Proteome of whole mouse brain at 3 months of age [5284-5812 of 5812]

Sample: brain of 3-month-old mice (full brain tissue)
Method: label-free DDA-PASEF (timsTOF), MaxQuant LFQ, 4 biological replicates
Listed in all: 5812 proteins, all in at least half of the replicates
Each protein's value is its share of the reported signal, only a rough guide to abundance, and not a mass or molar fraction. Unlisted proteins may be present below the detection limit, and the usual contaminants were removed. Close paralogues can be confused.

Mxra7: 7 ppm, detected in 3 of 4; Mettl3: 7 ppm, detected in 2 of 4; Nudt16l1: 7 ppm; Fam234a: 6.9 ppm; Aqr: 6.9 ppm; Trip6: 6.9 ppm, detected in 3 of 4; Polr1c: 6.9 ppm; Tpk1: 6.9 ppm, detected in 3 of 4; Use1: 6.9 ppm, detected in 2 of 4; Arhgap17: 6.9 ppm; Dph1: 6.9 ppm, detected in 3 of 4; Wdr5: 6.9 ppm, detected in 3 of 4; Htatip2: 6.8 ppm, detected in 3 of 4; Fam98c: 6.8 ppm, detected in 2 of 4; Trim65: 6.8 ppm, detected in 3 of 4; Aox1: 6.8 ppm; Cdk9: 6.8 ppm, detected in 3 of 4; Dennd6b: 6.8 ppm, detected in 3 of 4; Speg: 6.7 ppm; Iws1: 6.7 ppm; Ophn1: 6.7 ppm; Stxbp2: 6.7 ppm; Nle1: 6.7 ppm, detected in 3 of 4.
Dhfr: 6.7 ppm, detected in 2 of 4; Med4: 6.7 ppm, detected in 3 of 4; Epn3: 6.7 ppm, detected in 2 of 4; Ptpdc1: 6.7 ppm, detected in 3 of 4; Slc24a3: 6.6 ppm, detected in 2 of 4; Lmcd1: 6.6 ppm; Bmerb1: 6.6 ppm, detected in 3 of 4; Dmac2: 6.6 ppm; Sgpp1: 6.6 ppm; Timm17a: 6.6 ppm; Prkd2: 6.6 ppm, detected in 3 of 4; Zc3h18: 6.5 ppm; Slc25a35: 6.5 ppm; Robo1: 6.5 ppm, detected in 3 of 4; Necap2: 6.5 ppm, detected in 3 of 4; Slc29a1: 6.5 ppm; Abi3: 6.5 ppm, detected in 3 of 4; Spcs3: 6.5 ppm; Cog2: 6.5 ppm; Cyhr1: 6.5 ppm; Rpgr: 6.4 ppm; Nfat5: 6.4 ppm, detected in 2 of 4; Ufsp1: 6.4 ppm.
Raver1: 6.4 ppm; Gulp1: 6.4 ppm, detected in 3 of 4; Dennd6a: 6.4 ppm; Pdlim2: 6.4 ppm, detected in 3 of 4; Rgs9: 6.4 ppm, detected in 3 of 4; Depdc5: 6.4 ppm; Tbc1d8b: 6.3 ppm; Sec24d: 6.3 ppm; Las1l: 6.3 ppm; Shroom1: 6.3 ppm, detected in 3 of 4; Neto2: 6.3 ppm; Rad21: 6.3 ppm; Glipr2: 6.3 ppm, detected in 2 of 4; Ep400: 6.3 ppm; Yap1: 6.3 ppm; Pbxip1: 6.3 ppm; Bacc1: 6.3 ppm; Golga4: 6.3 ppm; Rab3il1: 6.3 ppm, detected in 3 of 4; Cnn2: 6.3 ppm; Trmt5: 6.3 ppm, detected in 3 of 4; Bicd2: 6.3 ppm, detected in 2 of 4; Slc25a33: 6.3 ppm, detected in 3 of 4.
Smpd4: 6.3 ppm; Tbc1d25: 6.2 ppm; Usp35: 6.2 ppm; Hspa14: 6.2 ppm, detected in 2 of 4; Rtn4rl2: 6.2 ppm; Nde1: 6.2 ppm, detected in 3 of 4; Cth: 6.2 ppm; Tyw5: 6.2 ppm; Dsp: 6.2 ppm; Pard3: 6.2 ppm; Gna12: 6.2 ppm, detected in 3 of 4; Ubr5: 6.1 ppm; Tmem209: 6.1 ppm, detected in 3 of 4; Khnyn: 6.1 ppm, detected in 2 of 4; Mrpl30: 6.1 ppm, detected in 2 of 4; Ddn: 6.1 ppm; Bid: 6.1 ppm; Tmf1: 6.1 ppm; Lemd2: 6.1 ppm, detected in 3 of 4; Ergic2: 6.1 ppm; Lpcat3: 6 ppm; Scrib: 6 ppm; Timm21: 6 ppm.
Cbfb: 6 ppm; Snn: 6 ppm, detected in 2 of 4; Rps6ka4: 6 ppm; Rusc1: 5.9 ppm; Ssrp1: 5.9 ppm, detected in 2 of 4; Zng1: 5.9 ppm; Sec11a: 5.9 ppm; Ift122: 5.8 ppm; Swap70: 5.8 ppm; Ubtf: 5.8 ppm; Cdc123: 5.8 ppm, detected in 3 of 4; Sun2: 5.8 ppm; Scaf1: 5.8 ppm; Nmi: 5.8 ppm, detected in 3 of 4; Vtn: 5.8 ppm; Ptpn6: 5.8 ppm; Prcp: 5.8 ppm, detected in 3 of 4; Fam210b: 5.8 ppm, detected in 3 of 4; Thoc2: 5.8 ppm; Serhl: 5.7 ppm; Psme4: 5.7 ppm, detected in 3 of 4; Adck5: 5.7 ppm; Rtn4rl1: 5.7 ppm, detected in 3 of 4.
Lrrc41: 5.6 ppm, detected in 3 of 4; Ctcf: 5.6 ppm; Lmo7: 5.6 ppm; Ccdc28a: 5.5 ppm, detected in 2 of 4; Rela: 5.5 ppm, detected in 2 of 4; Gle1: 5.5 ppm, detected in 2 of 4; Frmpd3: 5.5 ppm; Trmt61a: 5.5 ppm, detected in 2 of 4; Enpp4: 5.5 ppm; Pag1: 5.4 ppm, detected in 2 of 4; Dhx16: 5.4 ppm, detected in 3 of 4; Son: 5.4 ppm; Larp7: 5.4 ppm; Irak1: 5.4 ppm, detected in 3 of 4; Q3UE31 (Uncharacterized protein KIAA0930 homolog): 5.4 ppm, detected in 3 of 4; Ikbkb: 5.4 ppm; Eif2d: 5.4 ppm; Stard3: 5.4 ppm, detected in 2 of 4; Rdh12: 5.4 ppm, detected in 2 of 4; Nkiras2: 5.4 ppm; Ifi47: 5.3 ppm; Wls: 5.3 ppm, detected in 3 of 4; Dnajc17: 5.3 ppm, detected in 2 of 4.
Palld: 5.2 ppm; B3galt6: 5.2 ppm; Cpsf4: 5.2 ppm; Tmem151a: 5.2 ppm; Fbxo4: 5.2 ppm; Paxbp1: 5.2 ppm; Pycard: 5.2 ppm, detected in 3 of 4; Gabpa: 5.2 ppm; Arln: 5.2 ppm, detected in 2 of 4; Slc30a7: 5.2 ppm, detected in 2 of 4; Thoc5: 5.2 ppm; Xab2: 5.2 ppm; Cpne8: 5.1 ppm, detected in 3 of 4; Mtrfr: 5.1 ppm, detected in 2 of 4; Phactr3: 5.1 ppm, detected in 3 of 4; Pwp1: 5.1 ppm; Otud4: 5.1 ppm; Dnph1: 5.1 ppm, detected in 3 of 4; Gatc: 5.1 ppm, detected in 2 of 4; Slc25a14: 5.1 ppm; Ankhd1: 5.1 ppm, detected in 3 of 4; Map3k10: 5.1 ppm, detected in 3 of 4; Ppip5k2: 5 ppm.
Ppp4r1: 5 ppm, detected in 2 of 4; Znrf2: 5 ppm, detected in 2 of 4; Ppt2: 5 ppm, detected in 3 of 4; Dtnb: 5 ppm, detected in 3 of 4; Srsf6: 5 ppm, detected in 2 of 4; Snap23: 5 ppm; Dhps: 4.9 ppm; Zbtb20: 4.9 ppm; Mospd2: 4.9 ppm; Rnaset2b/Rnaset2a: 4.9 ppm, detected in 3 of 4; Lrfn2: 4.9 ppm, detected in 3 of 4; Stk25: 4.9 ppm, detected in 2 of 4; Galns: 4.9 ppm, detected in 2 of 4; H1-1: 4.9 ppm; Slc25a29: 4.9 ppm, detected in 2 of 4; Timmdc1: 4.9 ppm, detected in 2 of 4; Amot: 4.9 ppm; Glmp: 4.8 ppm, detected in 2 of 4; Pbrm1: 4.8 ppm; Sin3a: 4.8 ppm; Ece1: 4.8 ppm; Tex10: 4.8 ppm; Erap1: 4.8 ppm.
F13a1: 4.8 ppm; Wdr18: 4.8 ppm; Pid1: 4.8 ppm, detected in 2 of 4; Ppfibp1: 4.8 ppm, detected in 2 of 4; Tsc22d2: 4.8 ppm, detected in 2 of 4; Nrf1: 4.7 ppm, detected in 2 of 4; Gabra2: 4.7 ppm, detected in 2 of 4; Phospho2: 4.7 ppm, detected in 2 of 4; Kank3: 4.7 ppm; Fhl3: 4.7 ppm, detected in 2 of 4; Nt5c1a: 4.7 ppm, detected in 2 of 4; Cemip2: 4.7 ppm; Ptpn12: 4.7 ppm; C2cd2: 4.7 ppm, detected in 3 of 4; Sorbs3: 4.7 ppm; Armcx4: 4.7 ppm, detected in 3 of 4; Grip2: 4.7 ppm, detected in 3 of 4; Xpo4: 4.6 ppm; Tmem143: 4.6 ppm; Polr2g: 4.6 ppm, detected in 3 of 4; Gtf3c3: 4.6 ppm; Gvin1: 4.6 ppm; Tspan5: 4.6 ppm.
Mad2l1bp: 4.6 ppm, detected in 2 of 4; Inpp5b: 4.5 ppm; Cdk11b: 4.5 ppm; Usp34: 4.5 ppm; Cx3cr1: 4.5 ppm, detected in 2 of 4; Atp6v0a2: 4.5 ppm; Tm9sf1: 4.5 ppm, detected in 3 of 4; Mfn1: 4.5 ppm; Man2a2: 4.5 ppm; Map2k3: 4.5 ppm; Pzp: 4.5 ppm, detected in 2 of 4; Fmo5: 4.5 ppm, detected in 3 of 4; Ints1: 4.5 ppm; Cep131: 4.5 ppm; Unc119b: 4.5 ppm, detected in 3 of 4; Kctd6: 4.5 ppm; Abca9: 4.5 ppm; Cyp27a1: 4.5 ppm; Ddx39a: 4.5 ppm; Fars2: 4.5 ppm; Echdc2: 4.4 ppm, detected in 2 of 4; Atg2a: 4.4 ppm; Ptprc: 4.4 ppm.
Arhgap27: 4.4 ppm; Tspan15: 4.4 ppm, detected in 2 of 4; Antxr1: 4.4 ppm; Gpld1: 4.4 ppm; Scarf1: 4.4 ppm, detected in 3 of 4; Steep1: 4.4 ppm, detected in 2 of 4; Ring1: 4.3 ppm, detected in 2 of 4; Lgals3: 4.3 ppm, detected in 2 of 4; Tpgs1: 4.3 ppm, detected in 2 of 4; Sh3bp5l: 4.3 ppm, detected in 2 of 4; Plekha7: 4.3 ppm; Ace2: 4.3 ppm; Atg101: 4.3 ppm, detected in 2 of 4; Ints9: 4.3 ppm; Srsf9: 4.3 ppm, detected in 3 of 4; Ptprm: 4.3 ppm; Smarcd2: 4.3 ppm; Cd180: 4.3 ppm; Pgm5: 4.3 ppm; Far1: 4.2 ppm; Gar1: 4.2 ppm, detected in 2 of 4; Rhod: 4.2 ppm, detected in 2 of 4; Csnk1g2: 4.2 ppm, detected in 3 of 4.
Trim33: 4.2 ppm; Robo4: 4.2 ppm, detected in 2 of 4; Cd59a: 4.2 ppm, detected in 2 of 4; Stk3: 4.2 ppm, detected in 3 of 4; Polr1d: 4.1 ppm, detected in 3 of 4; Kiaa2013: 4.1 ppm, detected in 3 of 4; Ctu1: 4.1 ppm; Pml: 4.1 ppm; Unc45a: 4.1 ppm; Mast4: 4.1 ppm, detected in 2 of 4; Lancl3: 4.1 ppm, detected in 3 of 4; Rab11a: 4.1 ppm, detected in 2 of 4; Ints14: 4 ppm, detected in 3 of 4; Btaf1: 4 ppm; Pald1: 4 ppm; Med15: 4 ppm, detected in 3 of 4; Mrps6: 4 ppm, detected in 2 of 4; Rpia: 4 ppm, detected in 3 of 4; Phf2: 4 ppm; Meis2/Meis1: 4 ppm, detected in 2 of 4; Ehhadh: 4 ppm, detected in 2 of 4; Plxna3: 3.9 ppm, detected in 2 of 4; Myo1e: 3.9 ppm.
Gatad2a: 3.9 ppm, detected in 2 of 4; Lgals3bp: 3.9 ppm; Tatdn1: 3.9 ppm, detected in 3 of 4; Mif4gd: 3.9 ppm; Slc29a3: 3.9 ppm, detected in 2 of 4; Gstt2: 3.8 ppm, detected in 3 of 4; Tia1: 3.8 ppm, detected in 2 of 4; Tmem106b: 3.8 ppm, detected in 2 of 4; Trim56: 3.8 ppm; Pik3c2a: 3.8 ppm; Ift56: 3.8 ppm, detected in 2 of 4; Nprl2: 3.7 ppm, detected in 3 of 4; Fut8: 3.7 ppm; Bptf: 3.7 ppm, detected in 3 of 4; Tbc1d1: 3.7 ppm; Paqr8: 3.7 ppm, detected in 2 of 4; Lrrc1: 3.7 ppm, detected in 3 of 4; Cd177: 3.7 ppm, detected in 2 of 4; Slc25a40: 3.7 ppm, detected in 2 of 4; Spry2: 3.7 ppm, detected in 2 of 4; Virma: 3.7 ppm; Ppie: 3.7 ppm, detected in 2 of 4; Itpkb: 3.7 ppm.
Ano6: 3.6 ppm; Txlna: 3.6 ppm, detected in 2 of 4; Ganc: 3.6 ppm; Pofut1: 3.6 ppm; Bod1l: 3.6 ppm, detected in 2 of 4; Isg15: 3.6 ppm; Bdh2: 3.6 ppm, detected in 2 of 4; Tbc1d19: 3.5 ppm, detected in 2 of 4; Gpr107: 3.5 ppm, detected in 2 of 4; Gm56451: 3.5 ppm, detected in 2 of 4; Htra1: 3.5 ppm, detected in 2 of 4; Tfb1m: 3.5 ppm, detected in 2 of 4; Gpx7: 3.5 ppm, detected in 3 of 4; Lama5: 3.5 ppm; Ptprk: 3.5 ppm, detected in 3 of 4; Wdr35: 3.5 ppm, detected in 3 of 4; Rcsd1: 3.5 ppm, detected in 2 of 4; Tcaf1: 3.5 ppm, detected in 2 of 4; Fyco1: 3.5 ppm; Nat10: 3.5 ppm; Pecam1: 3.4 ppm, detected in 3 of 4; Wwc2: 3.4 ppm, detected in 2 of 4; Pak4: 3.4 ppm, detected in 3 of 4.
Bmp2k: 3.4 ppm; Slc4a2: 3.4 ppm; Ptgs1: 3.4 ppm; Mpped2: 3.3 ppm, detected in 2 of 4; Rrm1: 3.3 ppm, detected in 2 of 4; Mgmt: 3.3 ppm, detected in 2 of 4; Ncor1: 3.3 ppm, detected in 2 of 4; Crocc2: 3.3 ppm, detected in 3 of 4; Ube2g1: 3.3 ppm, detected in 2 of 4; Fcho2: 3.3 ppm; Rrp9: 3.3 ppm, detected in 2 of 4; Tor1b: 3.3 ppm; Med22: 3.3 ppm, detected in 3 of 4; Cyp20a1: 3.2 ppm, detected in 3 of 4; Fam114a1: 3.2 ppm, detected in 2 of 4; Thoc3: 3.2 ppm, detected in 2 of 4; Cdh5: 3.2 ppm, detected in 2 of 4; Ppp2r1b: 3.2 ppm, detected in 2 of 4; Slc12a4: 3.2 ppm; Hp: 3.2 ppm, detected in 2 of 4; Atp11a: 3.2 ppm, detected in 2 of 4; Fgg: 3.2 ppm, detected in 2 of 4; Galnt1: 3.2 ppm.
Exosc9: 3.2 ppm, detected in 2 of 4; Bod1: 3.1 ppm, detected in 2 of 4; Psmb8: 3.1 ppm; Frg1: 3.1 ppm, detected in 3 of 4; F11r: 3.1 ppm, detected in 2 of 4; Znf787: 3.1 ppm, detected in 3 of 4; Caskin2: 3.1 ppm; Tgfb1i1: 3.1 ppm; Cnot10: 3.1 ppm, detected in 2 of 4; Csrp2: 3.1 ppm; Fam81a: 3 ppm, detected in 2 of 4; Ldb3: 3 ppm, detected in 3 of 4; Mib1: 3 ppm, detected in 2 of 4; Ddx47: 3 ppm, detected in 3 of 4; Thoc1: 3 ppm; Vezf1: 3 ppm, detected in 2 of 4; Ugdh: 3 ppm, detected in 3 of 4; Rnf113a2: 2.9 ppm, detected in 2 of 4; Gas2l1: 2.9 ppm, detected in 2 of 4; Eml3: 2.9 ppm, detected in 2 of 4; Ppil3: 2.9 ppm, detected in 2 of 4; Plcd4: 2.9 ppm; Specc1l: 2.9 ppm.
Ebna1bp2: 2.9 ppm; Slc14a1: 2.9 ppm, detected in 2 of 4; Kank2: 2.8 ppm; Deptor: 2.8 ppm, detected in 3 of 4; Cog6: 2.8 ppm; Fut11: 2.8 ppm; Ca5b: 2.8 ppm, detected in 2 of 4; Rnf213: 2.8 ppm, detected in 3 of 4; Ints5: 2.8 ppm, detected in 2 of 4; Phactr4: 2.8 ppm; Mug1: 2.8 ppm, detected in 2 of 4; Lifr: 2.8 ppm, detected in 2 of 4; H2-Q10: 2.8 ppm, detected in 2 of 4; Tut7: 2.8 ppm, detected in 3 of 4; Pdlim3: 2.7 ppm; Ubtd2: 2.7 ppm, detected in 2 of 4; Fermt3: 2.7 ppm, detected in 3 of 4; Tmtc3: 2.7 ppm; Coq8b: 2.7 ppm, detected in 2 of 4; Gga2: 2.7 ppm, detected in 2 of 4; Spred3: 2.7 ppm, detected in 2 of 4; Des: 2.7 ppm; Shprh: 2.7 ppm, detected in 2 of 4.
Slc4a1: 2.7 ppm, detected in 2 of 4; Hook1: 2.6 ppm, detected in 2 of 4; Ppfibp2: 2.6 ppm, detected in 2 of 4; Mdn1: 2.6 ppm, detected in 2 of 4; Alpl: 2.6 ppm; Alkbh5: 2.6 ppm; Sirt3: 2.6 ppm, detected in 2 of 4; Mbd2: 2.6 ppm, detected in 3 of 4; Taf10: 2.5 ppm; Gimap1: 2.5 ppm, detected in 3 of 4; Acss3: 2.5 ppm; Fbxw11: 2.5 ppm, detected in 2 of 4; Ppp1r10: 2.5 ppm, detected in 2 of 4; Pm20d1: 2.5 ppm, detected in 3 of 4; Nt5dc2: 2.4 ppm, detected in 3 of 4; Rfc1: 2.4 ppm, detected in 2 of 4; Lrch3: 2.4 ppm, detected in 2 of 4; Smim14: 2.4 ppm, detected in 2 of 4; Stab1: 2.4 ppm, detected in 2 of 4; Crabp1: 2.4 ppm, detected in 2 of 4; Tmem129: 2.4 ppm, detected in 2 of 4; Ppp4r2: 2.4 ppm, detected in 2 of 4; Poglut3: 2.4 ppm.
Cpne3: 2.3 ppm; Rcbtb1/Rcbtb2: 2.3 ppm, detected in 2 of 4; Adh1: 2.3 ppm, detected in 2 of 4; Sult1a1: 2.3 ppm, detected in 2 of 4; Nudt17: 2.3 ppm, detected in 2 of 4; Bbox1: 2.3 ppm, detected in 2 of 4; Phyh: 2.2 ppm, detected in 2 of 4; Anxa4: 2.2 ppm; Casq2: 2.2 ppm, detected in 3 of 4; Pdgfrb: 2.2 ppm; Ptgis: 2.2 ppm; Nacc1: 2.2 ppm, detected in 2 of 4; Ddx18: 2.2 ppm; Otub2: 2.1 ppm, detected in 2 of 4; Tap1: 2.1 ppm, detected in 2 of 4; Rigi: 2.1 ppm; Itga7: 2.1 ppm; Armc9: 2.1 ppm, detected in 2 of 4; Limd1: 2.1 ppm; Mcc: 2.1 ppm; Serpinb6b: 2 ppm; Baz1b: 2 ppm; Ccdc134: 2 ppm, detected in 2 of 4.
Ubr7: 2 ppm, detected in 2 of 4; Nop2: 2 ppm, detected in 2 of 4; Lima1: 1.9 ppm; Ehbp1l1: 1.9 ppm; Srbd1: 1.9 ppm, detected in 3 of 4; Fmo2: 1.9 ppm; Heatr5a: 1.9 ppm, detected in 3 of 4; Aldh16a1: 1.9 ppm, detected in 2 of 4; Igfbp7: 1.9 ppm, detected in 2 of 4; Sh3bp4: 1.9 ppm; Alg9: 1.9 ppm, detected in 2 of 4; Gtf3c5: 1.8 ppm, detected in 2 of 4; Gbp5: 1.8 ppm; Rfc4: 1.8 ppm, detected in 2 of 4; Supt16h: 1.8 ppm, detected in 2 of 4; Eogt: 1.8 ppm; Plat: 1.8 ppm; Oard1: 1.8 ppm, detected in 2 of 4; Anapc11: 1.8 ppm, detected in 2 of 4; Rell1: 1.7 ppm, detected in 2 of 4; Rapgef3: 1.7 ppm, detected in 3 of 4; Casp6: 1.7 ppm, detected in 3 of 4; Adam17: 1.7 ppm.
Myo7a: 1.7 ppm, detected in 2 of 4; Rai14: 1.7 ppm; Thoc6: 1.7 ppm, detected in 3 of 4; Zc3h11a: 1.7 ppm, detected in 2 of 4; Syne2: 1.6 ppm; Fbxw5: 1.6 ppm, detected in 2 of 4; Tor1aip2: 1.6 ppm; Chdh: 1.6 ppm; Gcc1: 1.6 ppm, detected in 2 of 4; Colgalt1: 1.6 ppm; Slc6a20a/Slc6a20b: 1.6 ppm, detected in 2 of 4; Hmgcs2: 1.5 ppm; Plcg2: 1.5 ppm, detected in 2 of 4; Tmlhe: 1.5 ppm; Map3k20: 1.5 ppm; Lamc3: 1.5 ppm, detected in 3 of 4; Man2b2: 1.5 ppm, detected in 2 of 4; Nipbl: 1.5 ppm; Rdh5: 1.5 ppm, detected in 3 of 4; Atp11c: 1.5 ppm; Uaca: 1.5 ppm, detected in 3 of 4; Tpcn1: 1.5 ppm, detected in 2 of 4; H2-K1: 1.4 ppm, detected in 2 of 4.
Slfn5: 1.4 ppm, detected in 3 of 4; Apc2: 1.4 ppm, detected in 2 of 4; Ugt1a6/Ugt1a9/Ugt1a2/…: 1.4 ppm, detected in 3 of 4; Flt1: 1.4 ppm, detected in 2 of 4; Mcmbp: 1.4 ppm, detected in 2 of 4; Trim47: 1.4 ppm, detected in 2 of 4; Dennd4c: 1.3 ppm, detected in 3 of 4; Pum3: 1.3 ppm, detected in 3 of 4; Cenpv: 1.3 ppm, detected in 2 of 4; Serpina1b: 1.3 ppm, detected in 2 of 4; Dhx8: 1.2 ppm, detected in 3 of 4; Pnpla7: 1.2 ppm, detected in 2 of 4; Qsox2: 1.2 ppm, detected in 2 of 4; Stat6: 1.2 ppm, detected in 2 of 4; H6pd: 1.2 ppm, detected in 3 of 4; Anks1a: 1.2 ppm; Zhx3: 1.2 ppm, detected in 2 of 4; Dpp4: 1.2 ppm; Iglon5: 1.2 ppm, detected in 2 of 4; Meaf6: 1.2 ppm, detected in 2 of 4; Ints10: 1.1 ppm, detected in 2 of 4; Vrk1: 1.1 ppm, detected in 3 of 4; Txndc15: 1.1 ppm, detected in 3 of 4.
Smg6: 1.1 ppm, detected in 2 of 4; Ldlr: 1.1 ppm, detected in 2 of 4; Rab11fip1: 1.1 ppm, detected in 2 of 4; Fkbp9: 1 ppm, detected in 3 of 4; Tmod3: 0.97 ppm, detected in 2 of 4; Stard4: 0.94 ppm, detected in 2 of 4; Gbp3: 0.92 ppm; Mrc1: 0.85 ppm, detected in 2 of 4; Sun1: 0.82 ppm; Ddx41: 0.8 ppm, detected in 2 of 4; Pla2g4a: 0.75 ppm, detected in 2 of 4; Lsr: 0.72 ppm, detected in 2 of 4; Dennd3: 0.7 ppm, detected in 2 of 4; Ift20: 0.67 ppm, detected in 2 of 4; Afap1l2: 0.65 ppm, detected in 2 of 4; Macroh2a2: 0.6 ppm, detected in 2 of 4; Plod1: 0.6 ppm; Dync2li1: 0.57 ppm, detected in 2 of 4; Uba7: 0.55 ppm, detected in 2 of 4; Tap2: 0.49 ppm, detected in 3 of 4; Man2a1: 0.33 ppm, detected in 3 of 4; Pld4: 0.32 ppm, detected in 2 of 4; Slc12a7: 0.31 ppm, detected in 2 of 4.